**GLDC Glycine cleavage system P protein in Gallus gallus [F1NX32]**

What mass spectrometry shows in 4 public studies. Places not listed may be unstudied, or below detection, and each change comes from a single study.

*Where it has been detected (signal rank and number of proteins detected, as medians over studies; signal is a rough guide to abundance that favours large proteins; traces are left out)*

  liver | #830 of 5300 (1 study)
  midbrain | #1800 of 5800 (1 study)
  chondrogenic micromass culture | #3300 of 5900 (1 study)
  brain | #3800 of 6300 (1 study)

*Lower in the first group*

  day 6 vs day 1 of chondrogenic culture, in chondrogenic micromass cultures from chicken embryonic limb bud chondroprogenitor cells: 2.8-fold (n=3)